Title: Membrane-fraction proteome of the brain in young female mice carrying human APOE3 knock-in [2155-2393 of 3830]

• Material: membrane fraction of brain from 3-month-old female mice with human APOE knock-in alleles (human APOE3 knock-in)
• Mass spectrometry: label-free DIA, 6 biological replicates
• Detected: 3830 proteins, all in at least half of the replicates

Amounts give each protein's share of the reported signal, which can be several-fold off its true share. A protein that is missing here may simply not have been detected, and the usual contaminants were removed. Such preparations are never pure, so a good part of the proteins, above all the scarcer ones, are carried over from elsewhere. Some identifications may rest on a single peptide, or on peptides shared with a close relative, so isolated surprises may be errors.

Dctn3 (Dynactin subunit 3) [Q9Z0Y1]: 46 ppm, known location: cytoplasm and cytoskeleton; Dmd (Dystrophin) [P11531]: 46 ppm, known location: cell membrane and sarcolemma; Ptpmt1 (Phosphatidylglycerophosphatase and protein-tyrosine phosphatase 1) [Q66GT5]: 46 ppm, known location: mitochondrion; Mtpn (Myotrophin) [P62774]: 46 ppm, known location: cytoplasm and nucleus; Kif21a (Kinesin-like protein KIF21A) [Q9QXL2]: 46 ppm, known location: cytoplasm and cytoskeleton; Abcb9 (ABC-type oligopeptide transporter ABCB9) [Q9JJ59]: 46 ppm, known location: lysosome; Tsn (Translin) [Q62348]: 46 ppm, known location: cytoplasm and nucleus; Vamp3 (Vesicle-associated membrane protein 3) [P63024]: 46 ppm, known location: early endosome membrane and recycling endosome membrane; Napepld (N-acyl-phosphatidylethanolamine-hydrolyzing phospholipase D) [Q8BH82]: 45 ppm, known location: Golgi and early endosome membrane; Zmpste24 (CAAX prenyl protease 1 homolog) [Q80W54]: 45 ppm, known location: endoplasmic reticulum and nucleus; Rmnd1 (Required for meiotic nuclear division protein 1 homolog) [Q8CI78]: 45 ppm, known location: mitochondrion; Rgs17 (Regulator of G-protein signaling 17) [Q9QZB0]: 45 ppm, known location: membrane and synapse; Pex14 (Peroxisomal membrane protein PEX14) [Q9R0A0]: 45 ppm, known location: peroxisome; Ccsap (Centriole, cilia and spindle-associated protein) [Q8QZT2]: 45 ppm, known location: cytoplasm and cytoskeleton; Psma3 (Proteasome subunit alpha type-3) [O70435]: 45 ppm, known location: cytoplasm and nucleus; Cd99l2 (CD99 antigen-like protein 2) [Q8BIF0]: 45 ppm, known location: cell membrane and cell junction; Cr1l (Complement component receptor 1-like protein) [Q64735]: 45 ppm, known location: membrane; G6pdx (Glucose-6-phosphate 1-dehydrogenase X) [Q00612]: 45 ppm, known location: cytoplasm and cytosol; C2cd4c (C2 calcium-dependent domain-containing protein 4C) [Q5HZI2]: 45 ppm; Numb (Protein numb homolog) [Q9QZS3]: 45 ppm, known location: cell membrane and endosome membrane; Wdr48 (WD repeat-containing protein 48) [Q8BH57]: 45 ppm, known location: nucleus and cytoplasm; Mblac2 (Acyl-coenzyme A thioesterase MBLAC2) [Q8BL86]: 45 ppm, known location: endoplasmic reticulum and cell membrane; Rhot2 (Mitochondrial Rho GTPase 2) [Q8JZN7]: 45 ppm, known location: mitochondrion; Usp9x (Ubiquitin carboxyl-terminal hydrolase 9X) [P70398]: 45 ppm, known location: cytoplasm and cytosol; Aifm3 (Apoptosis-inducing factor 3) [Q3TY86]: 45 ppm, known location: mitochondrion; Psmd2 (26S proteasome non-ATPase regulatory subunit 2) [Q8VDM4]: 45 ppm; RO60 (RNA-binding protein Ro60) [O08848]: 45 ppm, known location: cytoplasm; Eif2s2 (Eukaryotic translation initiation factor 2 subunit 2) [Q99L45]: 45 ppm, known location: cytoplasm and cytosol; Lgi2 (Leucine-rich repeat LGI family member 2) [Q8K4Z0]: 45 ppm, known location: secreted.
Numa1 (Nuclear mitotic apparatus protein 1) [E9Q7G0]: 45 ppm, known location: nucleus and nucleoplasm; Mrpl40 (Large ribosomal subunit protein mL40) [Q9Z2Q5]: 44 ppm, known location: mitochondrion; Rpl35a (Large ribosomal subunit protein eL33) [O55142]: 44 ppm, seen in 3 of 6, known location: cytoplasm; Slc7a11 (Cystine/glutamate transporter) [Q9WTR6]: 44 ppm, known location: cell membrane and cell projection; Aldh9a1 (4-trimethylaminobutyraldehyde dehydrogenase) [Q9JLJ2]: 44 ppm, known location: cytoplasm and cytosol; Aco1 (Cytoplasmic aconitate hydratase) [P28271]: 44 ppm, known location: cytoplasm and cytosol; Acads (Short-chain specific acyl-CoA dehydrogenase, mitochondrial) [Q07417]: 44 ppm, known location: mitochondrion; Gstz1 (Maleylacetoacetate isomerase) [Q9WVL0]: 44 ppm, known location: cytoplasm; Agpat4 (1-acyl-sn-glycerol-3-phosphate acyltransferase delta) [Q8K4X7]: 44 ppm, known location: endoplasmic reticulum; Tpm4 (Tropomyosin alpha-4 chain) [Q6IRU2]: 44 ppm, known location: cytoplasm and cytoskeleton; Pin1 (Peptidyl-prolyl cis-trans isomerase NIMA-interacting 1) [Q9QUR7]: 44 ppm, known location: nucleus and cytoplasm; Mybbp1a (Myb-binding protein 1A) [Q7TPV4]: 44 ppm, known location: nucleus and nucleolus; Specc1 (Cytospin-B) [Q5SXY1]: 44 ppm, known location: nucleus and membrane; Nmt1 (Glycylpeptide N-tetradecanoyltransferase 1) [O70310]: 44 ppm, known location: cytoplasm and cytosol; Sparcl1 (SPARC-like protein 1) [P70663]: 44 ppm, known location: secreted and extracellular space; Dap3 (Small ribosomal subunit protein mS29) [Q9ER88]: 44 ppm, known location: mitochondrion; Ppt1 (Palmitoyl-protein thioesterase 1) [O88531]: 44 ppm, known location: lysosome and secreted; Supt16h (FACT complex subunit SPT16) [Q920B9]: 44 ppm, known location: nucleus and chromosome; Fnbp1l (Formin-binding protein 1-like) [Q8K012]: 44 ppm, known location: cytoplasm and cytoskeleton; Vcpip1 (Deubiquitinating protein VCPIP1) [Q8CDG3]: 44 ppm, known location: nucleus and cytoplasm; Pdp1 ([Pyruvate dehydrogenase [acetyl-transferring]]-phosphatase 1, mitochondrial) [Q3UV70]: 44 ppm, known location: mitochondrion; Itih5 (Inter-alpha-trypsin inhibitor heavy chain H5) [Q8BJD1]: 44 ppm, known location: secreted; Dcaf7 (DDB1- and CUL4-associated factor 7) [P61963]: 44 ppm, known location: cytoplasm and nucleus; Letmd1 (LETM1 domain-containing protein 1) [Q924L1]: 44 ppm, known location: mitochondrion and nucleus; Clpp (ATP-dependent Clp protease proteolytic subunit, mitochondrial) [O88696]: 44 ppm, known location: mitochondrion; Lamtor3 (Ragulator complex protein LAMTOR3) [O88653]: 44 ppm, known location: late endosome membrane; Bzw1 (eIF5-mimic protein 2) [Q9CQC6]: 44 ppm; Ache (Acetylcholinesterase) [P21836]: 44 ppm, known location: synapse and secreted; Ehd4 (EH domain-containing protein 4) [Q9EQP2]: 44 ppm, known location: early endosome membrane and recycling endosome membrane.
Eif2a (Eukaryotic translation initiation factor 2A) [Q8BJW6]: 44 ppm; Hgs (Hepatocyte growth factor-regulated tyrosine kinase substrate) [Q99LI8]: 44 ppm, known location: cytoplasm and early endosome membrane; Prkaa1 (5'-AMP-activated protein kinase catalytic subunit alpha-1) [Q5EG47]: 44 ppm, known location: cytoplasm and nucleus; Chl1 (Neural cell adhesion molecule L1-like protein) [P70232]: 43 ppm, known location: cell membrane and secreted; Ppm1l (Protein phosphatase 1L) [Q8BHN0]: 43 ppm, known location: membrane; Clybl (Citramalyl-CoA lyase, mitochondrial) [Q8R4N0]: 43 ppm, known location: mitochondrion; Cdc42se2 (CDC42 small effector protein 2) [Q8BGH7]: 43 ppm, known location: cytoplasm and cytoskeleton; Eml2 (Echinoderm microtubule-associated protein-like 2) [Q7TNG5]: 43 ppm, known location: cytoplasm and cytoskeleton; Mapk8ip3 (C-Jun-amino-terminal kinase-interacting protein 3) [Q9ESN9]: 43 ppm, known location: cytoplasm and Golgi; Abhd17b (Alpha/beta hydrolase domain-containing protein 17B) [Q7M759]: 43 ppm, known location: cell membrane and recycling endosome membrane; Nup155 (Nuclear pore complex protein Nup155) [Q99P88]: 43 ppm, known location: nucleus and nuclear pore complex; Hip1 (Huntingtin-interacting protein 1) [Q8VD75]: 43 ppm, known location: cytoplasm and nucleus; Clptm1 (Putative lipid scramblase CLPTM1) [Q8VBZ3]: 43 ppm, known location: membrane; Enoph1 (Enolase-phosphatase E1) [Q8BGB7]: 43 ppm, known location: cytoplasm and nucleus; Adgrb2 (Adhesion G protein-coupled receptor B2) [Q8CGM1]: 43 ppm, known location: cell membrane and secreted; Kcna4 (Potassium voltage-gated channel subfamily A member 4) [Q61423]: 43 ppm, known location: cell membrane and cell projection; Hk3 (Hexokinase-3) [Q3TRM8]: 43 ppm; Kcnb1 (Potassium voltage-gated channel subfamily B member 1) [Q03717]: 43 ppm, known location: cell membrane and perikaryon; Hsd11b1 (11-beta-hydroxysteroid dehydrogenase 1) [P50172]: 43 ppm, known location: endoplasmic reticulum; Crocc (Rootletin) [Q8CJ40]: 43 ppm, known location: cytoplasm and cytoskeleton; Ptgr3 (Prostaglandin reductase-3) [Q8BGC4]: 43 ppm, known location: peroxisome; Calu (Calumenin) [O35887]: 43 ppm, known location: endoplasmic reticulum and Golgi; Abcf2 (ATP-binding cassette sub-family F member 2) [Q99LE6]: 43 ppm; Rgs8 (Regulator of G-protein signaling 8) [Q8BXT1]: 43 ppm, known location: cell membrane and membrane; Sh3gl3 (Endophilin-A3) [Q62421]: 43 ppm, known location: cytoplasm and early endosome membrane; Ranbp1 (Ran-specific GTPase-activating protein) [P34022]: 43 ppm; Glrx (Glutaredoxin-1) [Q9QUH0]: 43 ppm, known location: cytoplasm; Tp53bp1 (TP53-binding protein 1) [P70399]: 43 ppm, known location: nucleus and chromosome; App (Amyloid-beta precursor protein) [P12023]: 43 ppm, known location: cell membrane and membrane.
Grik2 (Glutamate receptor ionotropic, kainate 2) [P39087]: 43 ppm, known location: cell membrane and postsynaptic cell membrane; Slc30a1 (Proton-coupled zinc antiporter SLC30A1) [Q60738]: 43 ppm, known location: cell membrane and basolateral cell membrane; Golga7 (Golgin subfamily A member 7) [Q91W53]: 42 ppm, known location: Golgi; Tom1 (Target of Myb1 membrane trafficking protein) [O88746]: 42 ppm, known location: cytoplasm and endosome membrane; Fyttd1 (UAP56-interacting factor) [Q91Z49]: 42 ppm, known location: nucleus and nucleoplasm; Ubap2l (Ubiquitin-associated protein 2-like) [Q80X50]: 42 ppm, known location: nucleus and chromosome; Timm17b (Mitochondrial import inner membrane translocase subunit Tim17-B) [Q9Z0V7]: 42 ppm, known location: mitochondrion; Eif4g1 (Eukaryotic translation initiation factor 4 gamma 1) [Q6NZJ6]: 42 ppm, known location: cytoplasm and nucleus; Snx2 (Sorting nexin-2) [Q9CWK8]: 42 ppm, known location: early endosome membrane and cell projection; Arfip2 (Arfaptin-2) [Q8K221]: 42 ppm, known location: Golgi; Gtf2i (General transcription factor II-I) [Q9ESZ8]: 42 ppm, known location: cytoplasm and nucleus; Stk24 (Serine/threonine-protein kinase 24) [Q99KH8]: 42 ppm, known location: cytoplasm and nucleus; Tnks1bp1 (182 kDa tankyrase-1-binding protein) [P58871]: 42 ppm, known location: nucleus and cytoplasm; Dusp15 (Dual specificity protein phosphatase 15) [Q8R4V2]: 42 ppm, known location: cell membrane; Rgs14 (Regulator of G-protein signaling 14) [P97492]: 42 ppm, known location: nucleus and pml body; Dip2b (Disco-interacting protein 2 homolog B) [Q3UH60]: 42 ppm, known location: cell projection and dendrite; Ncoa5 (Nuclear receptor coactivator 5) [Q91W39]: 42 ppm, known location: nucleus; Ppil1 (Peptidyl-prolyl cis-trans isomerase-like 1) [Q9D0W5]: 42 ppm, known location: nucleus; Gmfb (Glia maturation factor beta) [Q9CQI3]: 42 ppm; Suclg2 (Succinate--CoA ligase [GDP-forming] subunit beta, mitochondrial) [Q9Z2I8]: 42 ppm, known location: mitochondrion; Clint1 (Clathrin interactor 1) [Q99KN9]: 42 ppm, known location: cytoplasm and perinuclear region; Mboat7 (Membrane-bound acylglycerophosphatidylinositol O-acyltransferase MBOAT7) [Q8CHK3]: 42 ppm, known location: endoplasmic reticulum; Slc25a40 (Mitochondrial glutathione transporter SLC25A40) [Q8BGP6]: 42 ppm, known location: mitochondrion; Adh5 (Alcohol dehydrogenase class-3) [P28474]: 42 ppm, seen in 4 of 6, known location: cytoplasm; Faah (Fatty-acid amide hydrolase 1) [O08914]: 42 ppm, known location: endoplasmic reticulum and Golgi; Ssbp1 (Single-stranded DNA-binding protein, mitochondrial) [Q9CYR0]: 42 ppm, known location: mitochondrion; Dguok (Deoxyguanosine kinase, mitochondrial) [Q9QX60]: 42 ppm, known location: mitochondrion and cytoplasm; Acox1 (Peroxisomal acyl-coenzyme A oxidase 1) [Q9R0H0]: 42 ppm, known location: peroxisome; Gk2 (Glycerol kinase 2) [Q9WU65]: 42 ppm, seen in 3 of 6, known location: mitochondrion and cytoplasm.
Mydgf (Myeloid-derived growth factor) [Q9CPT4]: 42 ppm, known location: secreted and endoplasmic reticulum; Brsk2 (Serine/threonine-protein kinase BRSK2) [Q69Z98]: 42 ppm, known location: cytoplasm and cytoskeleton; Mpc1 (Mitochondrial pyruvate carrier 1) [P63030]: 42 ppm, known location: mitochondrion; Dock10 (Dedicator of cytokinesis protein 10) [Q8BZN6]: 42 ppm, known location: nucleus and cytoplasm; Brinp1 (BMP/retinoic acid-inducible neural-specific protein 1) [Q920P3]: 42 ppm, known location: cytoplasm; Arhgap35 (Rho GTPase-activating protein 35) [Q91YM2]: 41 ppm, known location: cytoplasm and cytoskeleton; Ssr3 (Translocon-associated protein subunit gamma) [Q9DCF9]: 41 ppm, known location: endoplasmic reticulum; Eif3b (Eukaryotic translation initiation factor 3 subunit B) [Q8JZQ9]: 41 ppm, known location: cytoplasm and stress granule; Akr7a2 (Aflatoxin B1 aldehyde reductase member 2) [Q8CG76]: 41 ppm, known location: mitochondrion and Golgi; Kpna3 (Importin subunit alpha-4) [O35344]: 41 ppm, known location: cytoplasm and nucleus; Vwa5a (von Willebrand factor A domain-containing protein 5A) [Q99KC8]: 41 ppm; Eif1b (Eukaryotic translation initiation factor 1b) [Q9CXU9]: 41 ppm; Bag5 (BAG family molecular chaperone regulator 5) [Q8CI32]: 41 ppm; Acyp1 (Acylphosphatase-1) [P56376]: 41 ppm, seen in 5 of 6; Tmem222 (Transmembrane protein 222) [Q8BVA2]: 41 ppm, known location: membrane and cell projection; Psmd3 (26S proteasome non-ATPase regulatory subunit 3) [P14685]: 41 ppm; Rp2 (Protein XRP2) [Q9EPK2]: 41 ppm, known location: cell membrane and cell projection; Aip (AH receptor-interacting protein) [O08915]: 41 ppm, known location: cytoplasm; Timmdc1 (Complex I assembly factor TIMMDC1, mitochondrial) [Q8BUY5]: 41 ppm, known location: mitochondrion; Trnt1 (CCA tRNA nucleotidyltransferase 1, mitochondrial) [Q8K1J6]: 41 ppm, known location: mitochondrion and cytoplasm; Glyr1 (Cytokine-like nuclear factor N-PAC) [Q922P9]: 41 ppm, known location: nucleus and chromosome; Gh1 (Somatotropin) [P06880]: 41 ppm, seen in 5 of 6, known location: secreted; Mrps5 (Small ribosomal subunit protein uS5m) [Q99N87]: 41 ppm, known location: mitochondrion; Cnnm2 (Metal transporter CNNM2) [Q3TWN3]: 41 ppm, known location: cell membrane; Hspb1 (Heat shock protein beta-1) [P14602]: 41 ppm, known location: cytoplasm and nucleus; Ccdc88a (Girdin) [Q5SNZ0]: 41 ppm, known location: cell membrane and cytoplasm; Eif3i (Eukaryotic translation initiation factor 3 subunit I) [Q9QZD9]: 41 ppm, known location: cytoplasm; Agpat5 (1-acyl-sn-glycerol-3-phosphate acyltransferase epsilon) [Q9D1E8]: 41 ppm, known location: endoplasmic reticulum and nucleus; Neo1 (Neogenin) [P97798]: 41 ppm, known location: cell membrane.
Fbxl16 (F-box/LRR-repeat protein 16) [A2RT62]: 41 ppm; Adck1 (AarF domain-containing protein kinase 1) [Q9D0L4]: 41 ppm, known location: mitochondrion; Arhgef12 (Rho guanine nucleotide exchange factor 12) [Q8R4H2]: 41 ppm, known location: cytoplasm and membrane; Psma2 (Proteasome subunit alpha type-2) [P49722]: 40 ppm, known location: cytoplasm and nucleus; Spart (Spartin) [Q8R1X6]: 40 ppm, known location: cytoplasm and midbody; Mlycd (Malonyl-CoA decarboxylase, mitochondrial) [Q99J39]: 40 ppm, known location: cytoplasm and mitochondrion; Ube2d3 (Ubiquitin-conjugating enzyme E2 D3) [P61079]: 40 ppm, seen in 3 of 6, known location: cell membrane and endosome membrane; Lin7b (Protein lin-7 homolog B) [O88951]: 40 ppm, known location: cell membrane and basolateral cell membrane; Prune1 (Exopolyphosphatase PRUNE1) [Q8BIW1]: 40 ppm, known location: cytoplasm and nucleus; Supv3l1 (ATP-dependent RNA helicase SUPV3L1, mitochondrial) [Q80YD1]: 40 ppm, known location: nucleus and mitochondrion; Dip2a (Disco-interacting protein 2 homolog A) [Q8BWT5]: 40 ppm, known location: cell membrane and mitochondrion; Ppp1r12c (Protein phosphatase 1 regulatory subunit 12C) [Q3UMT1]: 40 ppm, known location: cytoplasm and cytoskeleton; Mrps15 (Small ribosomal subunit protein uS15m) [Q9DC71]: 40 ppm, known location: mitochondrion; Doc2a (Double C2-like domain-containing protein alpha) [Q7TNF0]: 40 ppm, known location: cytoplasmic vesicle and secretory vesicle; Atg9a (Autophagy-related protein 9A) [Q68FE2]: 40 ppm, known location: preautophagosomal structure membrane and cytoplasmic vesicle; Vamp7 (Vesicle-associated membrane protein 7) [P70280]: 40 ppm, known location: cytoplasmic vesicle and secretory vesicle membrane; Armc6 (Armadillo repeat-containing protein 6) [Q8BNU0]: 40 ppm; Ist1 (IST1 homolog) [Q9CX00]: 40 ppm, known location: cytoplasmic vesicle and cytoplasm; Fabp7 (Fatty acid-binding protein, brain) [P51880]: 40 ppm, known location: cytoplasm; Fnbp1 (Formin-binding protein 1) [Q80TY0]: 40 ppm, known location: cytoplasm and cytoskeleton; Larp1 (La-related protein 1) [Q6ZQ58]: 40 ppm, known location: cytoplasm and cytoplasmic granule; Tbc1d24 (TBC1 domain family member 24) [Q3UUG6]: 40 ppm, known location: cell membrane and cytoplasm; Klhl22 (Kelch-like protein 22) [Q99JN2]: 40 ppm, known location: cytoplasm and cytosol; Acan (Aggrecan core protein) [Q61282]: 40 ppm, known location: secreted and extracellular space; Esyt2 (Extended synaptotagmin-2) [Q3TZZ7]: 40 ppm, known location: cell membrane and endoplasmic reticulum; Fmn2 (Formin-2) [Q9JL04]: 40 ppm, known location: cytoplasm and cytoskeleton; Dhrs7 (Dehydrogenase/reductase SDR family member 7) [Q9CXR1]: 40 ppm, known location: endoplasmic reticulum; Bcas3 (BCAS3 microtubule associated cell migration factor) [Q8CCN5]: 40 ppm, known location: nucleus and cytoplasm; Ech1 (Delta(3,5)-Delta(2,4)-dienoyl-CoA isomerase, mitochondrial) [O35459]: 40 ppm, known location: mitochondrion and peroxisome.
Arhgef9 (Rho guanine nucleotide exchange factor 9) [Q3UTH8]: 40 ppm, known location: cytoplasm and postsynaptic density; Efnb3 (Ephrin-B3) [O35393]: 40 ppm, known location: membrane; Pea15 (Astrocytic phosphoprotein PEA-15) [Q62048]: 40 ppm, known location: cytoplasm; Adgrb1 (Adhesion G protein-coupled receptor B1) [Q3UHD1]: 40 ppm, known location: cell membrane and cell projection; Vwa8 (von Willebrand factor A domain-containing protein 8) [Q8CC88]: 40 ppm, known location: mitochondrion; Msra (Mitochondrial peptide methionine sulfoxide reductase) [Q9D6Y7]: 40 ppm, known location: mitochondrion and cytoplasm; Hcfc1 (Host cell factor 1) [Q61191]: 40 ppm, known location: nucleus and cytoplasm; Gipc1 (PDZ domain-containing protein GIPC1) [Q9Z0G0]: 40 ppm, known location: cytoplasm and membrane; Evl (Ena/VASP-like protein) [P70429]: 40 ppm, known location: cytoplasm and cytoskeleton; Vgf (Neurosecretory protein VGF) [Q0VGU4]: 40 ppm, known location: secreted and cytoplasmic vesicle; Marchf5 (E3 ubiquitin-protein ligase MARCHF5) [Q3KNM2]: 40 ppm, known location: mitochondrion and endoplasmic reticulum; Dpm1 (Dolichol-phosphate mannosyltransferase subunit 1) [O70152]: 40 ppm, seen in 3 of 6, known location: endoplasmic reticulum; Taldo1 (Transaldolase) [Q93092]: 39 ppm, known location: nucleus and cytoplasm; Clpb (Mitochondrial disaggregase) [Q60649]: 39 ppm, known location: mitochondrion; Daam1 (Disheveled-associated activator of morphogenesis 1) [Q8BPM0]: 39 ppm, known location: cytoplasm and cytoskeleton; Ntng2 (Netrin-G2) [Q8R4F1]: 39 ppm, known location: cell membrane; Ccdc136 (Coiled-coil domain-containing protein 136) [Q3TVA9]: 39 ppm, known location: cytoplasmic vesicle and secretory vesicle; Slc44a2 (Choline transporter-like protein 2) [Q8BY89]: 39 ppm, known location: cell membrane and mitochondrion; Cdh10 (Cadherin-10) [P70408]: 39 ppm, known location: cell membrane; Emc8 (ER membrane protein complex subunit 8) [O70378]: 39 ppm, known location: endoplasmic reticulum; Ndufaf1 (Complex I intermediate-associated protein 30, mitochondrial) [Q9CWX2]: 39 ppm, known location: mitochondrion; Hax1 (HCLS1-associated protein X-1) [O35387]: 39 ppm, known location: mitochondrion and endoplasmic reticulum; Vti1b (Vesicle transport through interaction with t-SNAREs homolog 1B) [O88384]: 39 ppm, known location: early endosome membrane and late endosome membrane; Tmem121b (Transmembrane protein 121B) [Q99MX7]: 39 ppm, seen in 5 of 6; Cntnap4 (Contactin-associated protein-like 4) [Q99P47]: 39 ppm, known location: presynaptic cell membrane; Iqsec3 (IQ motif and SEC7 domain-containing protein 3) [Q3TES0]: 39 ppm, known location: cytoplasm and postsynaptic density; Fhl1 (Four and a half LIM domains protein 1) [P97447]: 39 ppm, known location: cytoplasm and nucleus; Plcxd3 (PI-PLC X domain-containing protein 3) [Q8BLJ3]: 39 ppm, known location: cytoplasm; Chd4 (Chromodomain-helicase-DNA-binding protein 4) [Q6PDQ2]: 39 ppm, known location: nucleus and cytoplasm.
Cd44 (CD44 antigen) [P15379]: 39 ppm, known location: cell membrane and cell projection; Tmem63a (Mechanosensitive cation channel TMEM63A) [Q91YT8]: 39 ppm, known location: lysosome and early endosome membrane; Rae1 (mRNA export factor) [Q8C570]: 39 ppm, known location: cytoplasm and nucleus; Flii (Protein flightless-1 homolog) [Q9JJ28]: 39 ppm, known location: nucleus and cytoplasm; Cul3 (Cullin-3) [Q9JLV5]: 39 ppm, known location: nucleus and Golgi; Rab4a (Ras-related protein Rab-4A) [P56371]: 39 ppm, known location: membrane and cytoplasm; Gabra3 (Gamma-aminobutyric acid receptor subunit alpha-3) [P26049]: 39 ppm, known location: postsynaptic cell membrane and cell membrane; Mrps23 (Small ribosomal subunit protein mS23) [Q8VE22]: 39 ppm, known location: mitochondrion; Bltp1 (Bridge-like lipid transfer protein family member 1) [A2AAE1]: 39 ppm, known location: cell membrane and endoplasmic reticulum; Uqcc1 (Ubiquinol-cytochrome c reductase complex assembly factor 1) [Q9CWU6]: 39 ppm, known location: mitochondrion and cytoplasmic vesicle; Ppp6r3 (Serine/threonine-protein phosphatase 6 regulatory subunit 3) [Q922D4]: 39 ppm, known location: cytoplasm and nucleus; Synrg (Synergin gamma) [Q5SV85]: 39 ppm, known location: cytoplasm and cytosol; Apc (Adenomatous polyposis coli protein) [Q61315]: 39 ppm, known location: cell junction and adherens junction; Epdr1 (Mammalian ependymin-related protein 1) [Q99M71]: 39 ppm, known location: lysosome and secreted; Cnnm1 (Metal transporter CNNM1) [Q0GA42]: 39 ppm, known location: cell membrane; Slc4a8 (Electroneutral sodium bicarbonate exchanger 1) [Q8JZR6]: 39 ppm, known location: cell membrane and apical cell membrane; Trappc5 (Trafficking protein particle complex subunit 5) [Q9CQA1]: 38 ppm, known location: Golgi and endoplasmic reticulum; Gtpbp1 (GTP-binding protein 1) [O08582]: 38 ppm, known location: cytoplasm; Nipsnap3b (Protein NipSnap homolog 3B) [Q9CQE1]: 38 ppm, known location: cytoplasm and cytosol; Get4 (Golgi to ER traffic protein 4 homolog) [Q9D1H7]: 38 ppm, known location: cytoplasm and cytosol; Dock7 (Dedicator of cytokinesis protein 7) [Q8R1A4]: 38 ppm, known location: cell projection and axon; Serinc5 (Serine incorporator 5) [Q8BHJ6]: 38 ppm, known location: cell membrane; Ildr2 (Immunoglobulin-like domain-containing receptor 2) [B5TVM2]: 38 ppm, known location: endoplasmic reticulum and cell junction; Hsdl2 (Hydroxysteroid dehydrogenase-like protein 2) [Q2TPA8]: 38 ppm, known location: peroxisome and mitochondrion; Snx5 (Sorting nexin-5) [Q9D8U8]: 38 ppm, known location: endosome and early endosome; Dgkh (Diacylglycerol kinase eta) [D3YXJ0]: 38 ppm, known location: cytoplasm and cell membrane; Chchd2 (Coiled-coil-helix-coiled-coil-helix domain-containing protein 2) [Q9D1L0]: 38 ppm, known location: nucleus and mitochondrion; Prkag1 (5'-AMP-activated protein kinase subunit gamma-1) [O54950]: 38 ppm; Cpt1a (Carnitine O-palmitoyltransferase 1, liver isoform) [P97742]: 38 ppm, known location: mitochondrion.
Eif3l (Eukaryotic translation initiation factor 3 subunit L) [Q8QZY1]: 38 ppm, known location: cytoplasm; Homer2 (Homer protein homolog 2) [Q9QWW1]: 38 ppm, known location: cytoplasm and cell membrane; Sgta (Small glutamine-rich tetratricopeptide repeat-containing protein alpha) [Q8BJU0]: 38 ppm, known location: cytoplasm and nucleus; Kpna6 (Importin subunit alpha-7) [O35345]: 38 ppm, known location: cytoplasm; Cntn4 (Contactin-4) [Q69Z26]: 38 ppm, known location: cell membrane and secreted; Cox7a2l (Cytochrome c oxidase subunit 7A2-like, mitochondrial) [Q61387]: 38 ppm, known location: mitochondrion; Dhx30 (ATP-dependent RNA helicase DHX30) [Q99PU8]: 38 ppm, known location: cytoplasm and mitochondrion.